Title: Arabidopsis thaliana MRE11 (Double-strand break repair protein MRE11)

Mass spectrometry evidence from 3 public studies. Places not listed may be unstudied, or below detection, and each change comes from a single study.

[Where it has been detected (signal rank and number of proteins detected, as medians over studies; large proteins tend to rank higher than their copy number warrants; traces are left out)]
• seedling: rank 3600 of 5800 (1 study)

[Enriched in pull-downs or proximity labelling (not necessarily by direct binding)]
• biotin-labelled streptavidin pull-downs from transgenic Arabidopsis thaliana seedlings expressing nuclear TurboID-YFP | histone H2B-TurboID pull-down vs nuclear TurboID-YFP control | 3.7× (n=3)
• GFP-trap pull-downs from nuclei of Arabidopsis thaliana shoot tissue | CHR4 pull-down vs YFP alone | 37× (n=3)